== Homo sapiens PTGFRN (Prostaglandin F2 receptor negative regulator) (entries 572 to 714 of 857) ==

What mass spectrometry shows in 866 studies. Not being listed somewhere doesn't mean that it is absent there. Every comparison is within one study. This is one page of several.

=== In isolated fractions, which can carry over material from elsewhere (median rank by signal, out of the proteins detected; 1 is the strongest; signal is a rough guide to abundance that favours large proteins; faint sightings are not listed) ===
  ascites, extracellular vesicles [rank 420 of 1500 (1 study)]
  NBL-S cells, plasma membrane [rank 770 of 4800 (1 study)]
  white matter, extracellular vesicles [rank 660 of 3500 (1 study)]
  amniotic fluid, extracellular vesicles [rank 720 of 4100 (2 studies, 480 to 960)]
  nasal epithelial cells, mucus [rank 710 of 4000 (1 study)]
  adipocytes, mitochondria [rank 510 of 2000 (1 study)]
  ARPE-19 cells, early endosomes [rank 590 of 2600 (1 study)]
  bronchial epithelial cells, mucus [rank 770 of 4000 (1 study)]
  Kelly cells, plasma membrane [rank 720 of 3400 (1 study)]
  Huh7 cells, cytoplasm [rank 950 of 5700 (1 study)]
  angular gyrus, sarkosyl-insoluble fraction [rank 1100 of 7500 (1 study)]
  engineered vascular tissue, soluble extract [rank 1200 of 8100 (1 study)]
  PNT2 cells, membranes [rank 710 of 3000 (1 study)]
  kidney organoids, cellular fraction [rank 840 of 4100 (1 study)]
  K562 cells, lysosomes [rank 820 of 3700 (1 study)]
  SK-N-AS cells, plasma membrane [rank 900 of 4400 (1 study)]
  glioblastoma cells, mitochondria-associated membranes [rank 1200 of 7500 (1 study)]
  liver, microsomes [rank 900 of 3800 (1 study)]
  SHEP21N cells, membranes [rank 850 of 3200 (1 study)]
  HEK293T cells, lysosomes [rank 790 of 2700 (1 study)]
  HEK293T cells, REEP5-positive ER membrane vesicles [rank 950 of 3700 (1 study)]
  IMR-5 cells, plasma membrane [rank 1100 of 4500 (1 study)]
  iPSC-derived astrocytes, culture medium [rank 900 of 3100 (1 study)]
  cerebral cortex, synaptoneurosomes [rank 1200 of 5400 (1 study)]
  retinal pigment epithelium, mitochondria-enriched fraction [rank 1100 of 4100 (1 study)]
  neuroblastoma xenograft, plasma membrane [rank 1200 of 4300 (1 study)]
  HCT116 cells, nucleus [rank 1300 of 4700 (1 study)]
  spinal cord, synaptoneurosomes [rank 1500 of 5500 (1 study)]
  HEK293T cells, microsomes [rank 1700 of 6400 (1 study)]
  engineered vascular tissue, ECM-enriched extract (guanidine) [rank 2100 of 7800 (1 study)]

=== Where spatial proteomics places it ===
  plasma membrane (UniProt gives endoplasmic reticulum and Golgi) [U2OS cells, HCC827 cells, liver, SGBS adipocytes, iNeurons, CFBE41o- cells]

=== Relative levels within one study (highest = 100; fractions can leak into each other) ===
  upper aerodigestive tract cancer cell lines 100, biliary tract cancer cell lines 90, thyroid cancer cells 80, central nervous system cancer cell lines 80, down to haematopoietic and lymphoid cancer cell lines 13
  RERF-LC-KJ cells 100, ABC-1 cells 9
  HBMEC/ciB cells plasma membrane 100, HBMEC/ciB cells crude membranes 53, hCMEC/D3 cells plasma membrane 18, hCMEC/D3 cells crude membranes 15
  HCC70 cells 100, HCC1937 cells 38, HCC1187 cells 30, HCC1954 cells 28, down to BT-549 cells 21
  BT-20 cells 100, MDA-MB-157 cells 46, HCC38 cells 43, SUM149PT cells 39, down to CAL-51 cells 22
  HCC1937 cells 100, MDA-MB-468 cells 88, HCC2157 cells 77, SUM185PE cells 67, down to BT-549 cells 30
  HT-29 cells 100, RKO cells 85, induced pluripotent stem cells 50
  RS4;11 cells cell surface 100, EBV B lymphoblastoid cells cell surface 32, SUP-B15 cells cell surface 12, KOPN-8 cells cell surface 1, down to TOM-1 cells cell surface 1
  SH-4 cells 100, RPMI-7951 cells 71, SK-MEL-1 cells 71, A375 cells 63, down to G-361 cells 23
  697 cells 100, RCH-ACV cells 79, Kasumi-2 cells 74, COG-LL-402h cells 62, down to HPB-ALL cells 6
  KYSE-270 cells 100, TT cells 31, SU.86.86 cells 30, COR-L24 cells 30
  foreskin fibroblasts 100
  fibroblastic foci 100, mature scar 31, lung alveoli 13
  PNT2 cells membranes 100, SK-BR-3 cells membranes 67
  HCT116 cells 100, U2OS cells 65, HEK293T cells 53, RPE1 cells 9
  PH5CH hepatocytes 100, SNU-182 cells 66, SNU-387 cells 37, HuH-1 cells 27, down to HLE cells 1
  A431 cells 100, LPS141 cells 20, NCI-H1975 cells 19, K562 cells 12, down to SK-MEL-2 cells 3
  GAMG cells 100, LNCaP cells 65, MCF7 cells 44, HEK293 cells 13, down to RKO cells 2
  PH5CH-LTm cells 100, PH5CH cells 94, PH5CM-LTb1 cells 72, SNU-182 cells 62, down to HLE cells 1
  NCI-H1437 cells culture medium 100, NCI-H1975 cells culture medium 19, NCI-H23 cells culture medium 4
  GIN8 cells membranes 100, GIN28 cells membranes 68, astrocytes membranes 21
  KURAMOCHI cells 100, NIH:OVCAR-3 cells 39, CaOV3 cells 38, JHOC-5 cells 35, down to SK-OV-3 cells 16
  fractions of DiFi cells: extracellular vesicles 100, heavy extracellular vesicles 33
  T47D cells mitochondria 100, MDA-MB-231 cells mitochondria 8, MCF-12F cells mitochondria 5
  fractions of HEK293T cells: REEP5-positive ER membrane vesicles 100, microsomes 64, whole 26
  fractions of MDA-MB-231 cells: small extracellular vesicles 100, large extracellular vesicles 33, motile vesicles 16, blebbisomes 3

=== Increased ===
  long-term zinc treatment vs untreated — human 22Rv1 prostate cancer cells — 2.5× (n=3)
  TGS1 knockdown vs control shRNA — human acute myeloid leukaemia cells — 1.7× (n=3)
  osteogenic induction for 14 days vs growth medium (day 0), mock control cells — human ASC/TERT1 adipose-derived mesenchymal stem cells carrying an empty vector — 3.1× (n=3)
  100 µM paraquat (24 h) vs untreated — primary human brain microvascular endothelial cells expanded in culture — 1.7× (n=3)
  alpha variant SARS-CoV-2 (7 days) vs not infected — human Calu-3 lung adenocarcinoma cells — 1.4× (n=3)
  day 43 vs day 0 of differentiation — human cerebral organoids derived from stem cells — 1.3× (n=4)
  day 70 vs day 0 of differentiation — human cerebral organoids derived from stem cells — 1.5× (n=4)
  day 120 vs day 0 of differentiation — human cerebral organoids derived from stem cells — 1.8× (n=4)
  microsatellite stable colorectal cancer vs healthy colon — newly synthesized secreted proteins in culture medium of patient-derived colon organoids — 9.5× (n=3)
  cortical organoids (IDMA medium) vs undifferentiated iPSCs — 10-week cortical organoids differentiated from human induced pluripotent stem cells vs human induced pluripotent stem cells (UCLiOO017-A-1 line) — 31× (n=3)
  cortical organoids (BrainPhys medium) vs undifferentiated iPSCs — 10-week cortical organoids differentiated from human induced pluripotent stem cells vs human induced pluripotent stem cells (UCLiOO017-A-1 line) — 26× (n=3)
  LIN28B siRNA vs non-targeting control siRNA — human Daoy medulloblastoma cells — 1.9× (n=3)
  14 days of differentiation (PBS) vs undifferentiated — human neural stem cells differentiated in culture for 14 days vs human neural stem cells in culture — 1.8× (n=3)
  30 days of differentiation vs undifferentiated stem cells — human neocortex-derived neuroepithelial stem cell cultures — 2.3× (n=3)
  60 days of differentiation vs undifferentiated stem cells — human neocortex-derived neuroepithelial stem cell cultures — 4.6× (n=3)
  90 days of differentiation vs undifferentiated stem cells — human neocortex-derived neuroepithelial stem cell cultures — 3.7× (n=3)
  120 days of differentiation vs undifferentiated stem cells — human neocortex-derived neuroepithelial stem cell cultures — 2.4× (n=2)
  embryoid body differentiation vs undifferentiated stem cells — embryoid bodies differentiated from human HS980 embryonic stem cells vs human HS980 embryonic stem cells — 1.5× (n=3)
  YRDC knockdown vs control knockdown, both in high threonine medium — human GSC456 glioblastoma stem cells — 1.9× (n=4)
  chloroquine vs untreated, both DDI2 knockout — human Hap1 cells — 1.4× (n=2)
  gefitinib-resistant HCC827/GR vs parental HCC827 — human HCC827 lung adenocarcinoma cells — 2.1× (n=3)
  MRPS27 knockout vs wild type — human HEK293 cells — 4× (n=4)
  chronic heat stress 39 °C for 4 days vs 37 °C, wild type — human HEK293T cells — 1.8× (n=3)
  chronic heat stress 39 °C for 4 days vs 37 °C, Hsp90β knockout — human HEK293T cells — 1.8× (n=3)
  DMAC1 knockout vs wild type — human HEK293T cells — 1.7× (n=3)
  cysteine-free medium vs complete medium (24 h) — human HEK293T cells — 1.5× (n=4)
  high-dose deoxynivalenol vs DMSO vehicle — differentiated human HepaRG hepatocyte-like cells — 1.5× (n=4)
  10 mM FAC vs untreated — human Huh7 hepatoma cells — 1.7× (n=4)
  10 mM FAC with copper vs untreated — human Huh7 hepatoma cells — 1.8× (n=4)
  Inflachromene (5 days) vs untreated — proliferative early-passage human IMR90 lung fibroblasts — 2.3× (n=3)
  induced hepatocytes vs iPSCs, both control — induced hepatocytes differentiated from human iPSCs in culture vs human induced pluripotent stem cells — 1.5× (n=5)
  Ngn2-induced neurons (18 days) vs hiPSCs — human hiPSC-derived Ngn2-induced neurons vs human hiPSCs — 5.7× (n=2)
  day 1 vs day 0 of neuronal differentiation — H9 human embryonic stem cells differentiating into induced neurons by NGN2 induction — 2× (n=2)
  day 2 vs day 0 of neuronal differentiation — H9 human embryonic stem cells differentiating into induced neurons by NGN2 induction — 3.3× (n=2)
  day 4 vs day 0 of neuronal differentiation — H9 human embryonic stem cells differentiating into induced neurons by NGN2 induction — 4.8× (n=2)
  day 6 vs day 0 of neuronal differentiation — H9 human embryonic stem cells differentiating into induced neurons by NGN2 induction — 3.2× (n=2); this study has 3 more such comparisons
  9 days of differentiation vs undifferentiated iPSCs — human iPSC-derived NGN2-induced glial-free excitatory neurons (igNeurons) differentiated from iPSCs — 6.6× (n=3)
  day 40 neurons vs undifferentiated iPSCs — human iPSC-derived NGN2-induced glial-free excitatory neurons (igNeurons) differentiated from iPSCs — 10× (n=3)
  day 60 vs day 5 of maturation, wild type — human iPSC-derived cardiomyocytes — 21× (n=3)
  day 60 vs day 5 of maturation, cTnC D65A mutant — human iPSC-derived cardiomyocytes — 3.9× (n=3)
  iPSC-derived endothelial cells (day 21) vs undifferentiated iPSCs — human iPSC-derived endothelial cells vs human induced pluripotent stem cells — 4.5× (n=3)
  day 17 of differentiation vs day 0 — human induced pluripotent stem cells differentiated into keratinocytes in culture — 7.1× (n=5)
  passage 0 vs day 17 of differentiation — human induced pluripotent stem cells differentiated into keratinocytes in culture — 1.6× (n=5)
  day 3 of neuronal differentiation vs undifferentiated iPSCs — human KOLF2.1J iPSCs differentiated into neurons in culture — 3.4× (n=5)
  day 7 of neuronal differentiation vs undifferentiated iPSCs — human KOLF2.1J iPSCs differentiated into neurons in culture — 3.4× (n=5)
  day 10 of neuronal differentiation vs undifferentiated iPSCs — human KOLF2.1J iPSCs differentiated into neurons in culture — 2.8× (n=5)
  day 14 of neuronal differentiation vs undifferentiated iPSCs — human KOLF2.1J iPSCs differentiated into neurons in culture — 2.8× (n=5); this study has 2 more such comparisons
  day 9 of differentiation vs day 0 iPSCs — human Ff-I01 iPSCs differentiated into hepatocyte-like cells in 2D culture — 1.5× (n=3)
  day 11 of differentiation vs day 0 iPSCs — human Ff-I01 iPSCs differentiated into hepatocyte-like cells in 2D culture — 2.1× (n=3)
  day 13 of differentiation vs day 0 iPSCs — human Ff-I01 iPSCs differentiated into hepatocyte-like cells in 2D culture — 3.2× (n=3)
  pitavastatin (24 h) vs DMSO, in BRAF-inhibitor resistant cells — human K029A melanoma cells — 1.7× (n=3)
  pitavastatin (24 h) vs DMSO, in LacZ-expressing cells — chronically BRAF-inhibitor adapted human K029A melanoma cells — 1.4× (n=3)
  MYLIP knockdown vs non-targeting control — lysosomes isolated by Lyso-IP from human K562 CRISPRi cells (total lysosomal extract) — 1.3× (n=3)
  ATP6V1E1 knockdown vs non-targeting control — lysosomes isolated by Lyso-IP from human K562 CRISPRi cells (total lysosomal extract) — 1.8× (n=3)
  50 µM forskolin (24 h) vs ethanol solvent control — human KGN granulosa tumor cells — 2.1× (n=3)
  day 34 vs day 22 of differentiation — kidney organoids differentiated from human induced pluripotent stem cells — 1.8× (n=3)
  differentiation day 1 (24 h) vs proliferating myoblasts (day -1) — immortalized human KM155C25 skeletal muscle satellite cells — 1.6× (n=3)
  differentiation day 2 (48 h) vs proliferating myoblasts (day -1) — immortalized human KM155C25 skeletal muscle satellite cells — 1.9× (n=3)
  differentiation day 3 (72 h) vs proliferating myoblasts (day -1) — immortalized human KM155C25 skeletal muscle satellite cells — 1.9× (n=3)
  differentiation day 4 (96 h) vs proliferating myoblasts (day -1) — immortalized human KM155C25 skeletal muscle satellite cells — 1.9× (n=3)
  MALAT1 knockdown vs negative control — human LM3 hepatocellular carcinoma cells — 1.7× (n=3)
  LNCaP prostate cancer cells vs benign RWPE-1 cells, both in MEM — human LNCaP prostate cancer cells vs human RWPE-1 benign prostate epithelial cells — 1.9× (n=3)
  tamoxifen-resistant (TAMR) vs parental, both serum-starved and unstimulated — human MCF7 breast cancer cells — 2× (n=3)
  long-term estrogen-deprived (LTED) cells in their own estrogen-free medium vs parental cells in normal medium — human MCF7 breast cancer cells — 1.9× (n=3)
  tamoxifen-resistant (TAMR) cells with 4-hydroxytamoxifen vs parental cells in normal medium — human MCF7 breast cancer cells — 2.8× (n=3)
  long-term estrogen deprivation vs parental regular medium — human MCF7 breast cancer cells — 2.1× (n=3)
  fulvestrant (15 days) vs untreated — human MCF7 breast cancer cells — quantified only in fulvestrant (n=3)
  M2a (M-CSF, then IL-4 and IL-13) vs M1 (GM-CSF, then LPS and IFN-γ) — primary human monocyte-derived macrophages differentiated in vitro from blood CD14+ monocytes — quantified only in M2a (n=4)
  M2c (M-CSF, then IL-10) vs M1 (GM-CSF, then LPS and IFN-γ) — primary human monocyte-derived macrophages differentiated in vitro from blood CD14+ monocytes — quantified only in M2c (n=4)
  differentiation medium vs proliferation medium — immortalized human skeletal muscle cells (7304.1 line) in differentiation medium vs immortalized human skeletal muscle cells (7304.1 line) in proliferation medium — 3.3× (n=3)
  ONECUT2 induction with doxycycline vs uninduced — human NCI-H510 small cell lung cancer cells with doxycycline-inducible ONECUT2 — quantified only in ONECUT2 induced (n=4)
  day 120 vs day 40 in hSYN1::dTomato+ neurons — hSYN1::dTomato-positive cells FACS-sorted from telencephalic organoids grown from human H9 dual reporter stem cells — 1.7× (n=3)
  PRLX-93936 (500 nM, 10 h) vs DMSO — human PANC-1 pancreatic cancer cells — 1.6× (n=3)
  RMC-7977 (168 h) vs DMSO — human PANC-1 pancreatic cancer cells — 1.9× (n=3)
  500 nM brequinar (7 days) vs DMSO — human PaTu-8902 pancreatic cancer cells — 1.3× (n=3)
  STAU1 knockdown vs control — human RD embryonal rhabdomyosarcoma cells — 1.6× (n=3)
  doxycycline-induced EWSR1-FLI1 knockdown vs untreated — human RD-ES Ewing sarcoma cells with doxycycline-inducible EWSR1-FLI1 shRNA — 2.4× (n=3)
  day 8 vs day 0 of neuronal induction, 2D culture — human ReNcell neural stem cells differentiated into neurons — 1.6× (n=2)
  day 3 vs day 0 of neuronal induction, 3D culture — human ReNcell neural stem cells differentiated into neurons — 2.1× (n=2)
  day 8 vs day 0 of neuronal induction, 3D culture — human ReNcell neural stem cells differentiated into neurons — 2.5× (n=2)
  day 18 vs day 0 of neuronal induction, 3D culture — human ReNcell neural stem cells differentiated into neurons — 2.9× (n=2)
  rosiglitazone vs DMSO (8 days) — in vitro differentiated human SGBS adipocytes — 1.6× (n=3)
  10 µM TBBPA vs DMSO (8 days) — in vitro differentiated human SGBS adipocytes — 1.8× (n=4)
  10 µM TBBPS vs DMSO (8 days) — in vitro differentiated human SGBS adipocytes — 1.5× (n=4)
  FT671 vs DMSO, undifferentiated — human SH-SY5Y neuroblastoma cells — 1.6× (n=3)
  retinoic acid in 10% FBS for 6 days vs undifferentiated — human SH-SY5Y neuroblastoma cells — 3× (n=3)